## At1g09640 (Probable elongation factor 1-gamma 1), Arabidopsis thaliana

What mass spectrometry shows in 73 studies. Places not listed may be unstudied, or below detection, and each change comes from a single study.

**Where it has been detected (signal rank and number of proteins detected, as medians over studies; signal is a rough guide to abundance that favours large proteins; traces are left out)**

* cell suspension culture — rank 100 of 4800 (1 study)
* root — rank 130 of 4800 (7 studies, 30 to 360)
* dry seed — rank 200 of 2800 (1 study)
* seedling (Arabidopsis thaliana with Actinacidiphila cocklensis) — rank 210 of 2400 (1 study)
* seedling (Arabidopsis thaliana with Actinacidiphila bryophytorum) — rank 210 of 2400 (1 study)
* cultured cells — rank 260 of 3500 (3 studies, 100 to 560)
* seedling — rank 340 of 3800 (18 studies, middle half 220 to 380)
* whole plant — rank 390 of 4600 (5 studies, 280 to 2300)
* rosette — rank 320 of 3100 (4 studies, 270 to 450)
* shoot — rank 380 of 4400 (5 studies, 170 to 450)
* embryo — rank 280 of 1900 (1 study)
* seed — rank 280 of 1400 (3 studies, 250 to 430)
* mature pollen — rank 530 of 3700 (1 study)
* leaf — rank 530 of 2300 (16 studies, middle half 460 to 660)
* leaf trichomes — rank 390 of 940 (1 study)
* leaf epidermis (Arabidopsis thaliana with Fusarium graminearum) — rank 940 of 3600 (1 study)
* leaf epidermis — rank 1300 of 3700 (1 study)

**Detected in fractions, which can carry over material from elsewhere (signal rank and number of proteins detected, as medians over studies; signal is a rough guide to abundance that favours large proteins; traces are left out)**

* cell suspension culture, soluble fraction — rank 220 of 6000 (1 study)
* chloroplasts — rank 210 of 3700 (1 study)
* leaf, Golgi apparatus — rank 170 of 730 (1 study)
* seed, polysomes — rank 450 of 5300 (1 study)
* inflorescence, nuclei-enriched extract — rank 390 of 3200 (1 study)
* hypocotyl, membranes — rank 230 of 910 (1 study)
* leaf, thylakoid membranes — rank 390 of 2000 (1 study)
* leaf, membranes — rank 450 of 2600 (1 study)
* leaf, ammonium sulfate fraction — rank 350 of 1300 (1 study)
* leaf apoplast, apoplastic fluid (Arabidopsis thaliana with Albugo candida) — rank 460 of 2000 (1 study)
* leaf apoplast, apoplastic fluid (Arabidopsis thaliana with Albugo laibachii) — rank 470 of 2000 (1 study)
* cotyledon, soluble fraction — rank 470 of 1800 (1 study)
* leaf apoplast, apoplastic fluid — rank 510 of 1800 (1 study)
* hypocotyl, cytosol — rank 510 of 1700 (1 study)
* seed, monosomes — rank 1100 of 6300 (1 study)
* root, plasma membrane — rank 1200 of 4800 (1 study)

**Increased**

* simultaneous copper and iron deficiency vs control [rosette leaves of hydroponically grown Arabidopsis thaliana Col-0 plants]: 1.6x (n=4)
* Cvi-0 vs Col-0, imbibed seeds, polysomal fraction [seeds of Arabidopsis thaliana accession Cvi-0 vs seeds of Arabidopsis thaliana accession Col-0]: 1.8x (n=3)
* proUBQ10::sfGFP-MfnG (OMY-producing) vs wild type [shoots of 14-day-old Arabidopsis thaliana seedlings grown on MS Gelzan plates]: 1.5x (n=3)

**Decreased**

* 72 h vs 48 h after imbibition [seeds of Arabidopsis thaliana Col-0]: 2.2x (n=3)
* carbon starvation vs control with carbon [Arabidopsis thaliana Col-0 plants]: 11x (n=4)
* carbon starvation vs control with carbon, in atg5 knockout [Arabidopsis thaliana plants]: 1.7x (n=4)
* carbon starvation vs control with carbon, in atg8 nine-gene mutant [Arabidopsis thaliana plants]: 5.7x (n=4)

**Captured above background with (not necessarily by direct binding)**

* pri-miR159a stem-loop RNA pull-down vs empty beads [streptavidin bead pull-downs of nucleoplasmic extracts from aerial parts of 14-day-old Arabidopsis thaliana Col-0 plants]: 5.9x (n=4)

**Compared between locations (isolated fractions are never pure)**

* purified trichomes vs trichome-depleted leaf [Arabidopsis thaliana]: 2.2x lower (n=4)

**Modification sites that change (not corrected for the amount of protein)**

* K227 ubiquitination (K-ε-GG) (O04487): dexamethasone (10 µM, 6 h, VND7 induction) vs mock, in VND7-VP16-GR line [10-day-old Arabidopsis thaliana seedlings]: 1.7x higher (n=4)